**KRS1 Lysine--tRNA ligase, cytoplasmic in Saccharomyces cerevisiae [P15180]**

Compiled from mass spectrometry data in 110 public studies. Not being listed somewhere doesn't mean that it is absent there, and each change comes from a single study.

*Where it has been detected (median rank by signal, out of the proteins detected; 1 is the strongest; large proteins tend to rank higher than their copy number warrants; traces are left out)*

• cultured cells; no. 160 of 2800 (97 studies, middle half 110 to 260)
• colonies; no. 300 of 2500 (1 study)
• meiotic cells; no. 330 of 2600 (1 study)

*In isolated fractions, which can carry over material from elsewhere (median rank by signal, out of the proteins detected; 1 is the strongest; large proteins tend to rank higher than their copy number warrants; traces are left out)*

• cultured cells, cytosol; no. 120 of 2600 (1 study)
• cultured cells, soluble fraction; no. 140 of 2200 (4 studies, 63 to 160)
• cultured cells, chromatin; no. 250 of 4300 (2 studies, 180 to 320)
• cultured cells, insoluble fraction; no. 230 of 3000 (2 studies, 220 to 230)
• cultured cells, 12,000 g pellet; no. 250 of 3600 (1 study)
• cultured cells, 24,000 g pellet; no. 250 of 3400 (1 study)
• cultured cells, nucleus; no. 280 of 3400 (2 studies, 180 to 370)
• cultured cells, 1,000 g pellet; no. 310 of 3900 (1 study)
• cultured cells, 3,000 g pellet; no. 320 of 3900 (1 study)
• cultured cells, 6,000 g pellet; no. 320 of 4000 (1 study)
• cultured cells, monosome fraction F1; no. 190 of 1000 (1 study)
• cultured cells, polysome fraction F4; no. 190 of 810 (1 study)
• cultured cells, polysome fraction F2 (disomes); no. 200 of 920 (1 study)
• cultured cells, 78,000 g pellet; no. 360 of 2800 (1 study)
• cultured cells, polysome fraction F3; no. 200 of 840 (1 study)
• cultured cells, heavy polysome fraction F5; no. 190 of 680 (1 study)
• cultured cells, vacuoles; no. 350 of 2000 (1 study)
• cultured cells, ribosomes; no. 400 of 1900 (1 study)
• cultured cells, mitochondria; no. 660 of 3000 (3 studies, 470 to 990)

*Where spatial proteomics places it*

• cytosol; yeast cells

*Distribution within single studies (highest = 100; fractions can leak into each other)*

• fractions of cultured cells: whole 100, crude membranes 16, carbonate-washed membranes 10, ER membranes, Rtn1 immunoisolation 8
• fractions of cultured cells: 100 kDa filter retentate 100, 30 kDa filter retentate 78, 50 kDa filter retentate 41
• fractions of cultured cells: cytosol 100, 1,000 g pellet 27, 3,000 g pellet 27, 24,000 g pellet 23, down to 78,000 g pellet 11

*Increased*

• 24 h vs start of fermentation [Saccharomyces cerevisiae yeast cells in beer fermentation]: 1.7x (n=2)
• 42 °C for 60 min vs 25 °C, Hsf1-depleted Msn2/4-deleted cells [Saccharomyces cerevisiae cells]: 1.6x (n=3)
• desiccated and rehydrated soluble fraction vs total lysate [clarified lysate of Saccharomyces cerevisiae BY4742 cells from log-phase culture]: 1.6x (n=3)

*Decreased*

• tunicamycin (4 h) vs untreated [wild-type Saccharomyces cerevisiae cells grown in SCD medium]: 1.6x (n=4)
• tunicamycin (4 h) vs untreated, in rpn4 deletion cells [wild-type Saccharomyces cerevisiae cells grown in SCD medium]: 1.5x (n=4)
• 37 °C for 60 min vs 25 °C, wild type [Saccharomyces cerevisiae cells]: 1.7x (n=3)
• ethanol vs glucose as carbon source, wild type [Saccharomyces cerevisiae cells]: 2.1x (n=4)

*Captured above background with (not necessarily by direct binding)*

• His-Hsc82 pull-down vs untagged strain pull-down [cobalt-affinity pull-downs from UV-irradiated Saccharomyces cerevisiae W303 cells]: 2x (n=3)

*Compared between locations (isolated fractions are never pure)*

• pellet vs supernatant fraction, unstressed [high-speed sedimentation fractions of cross-linked lysate of Saccharomyces cerevisiae cells expressing Myc-tagged Tpk3]: 7.8x lower (n=3)
• Elo3-isolated ER membranes vs whole cell lysate [Saccharomyces cerevisiae cells expressing Elo3 bait grown in SCD complete medium]: 6.3x lower (n=3)
• Rtn1-isolated ER membranes vs whole cell lysate [Saccharomyces cerevisiae cells expressing Rtn1 bait grown in SCD complete medium]: 4.9x lower (n=3)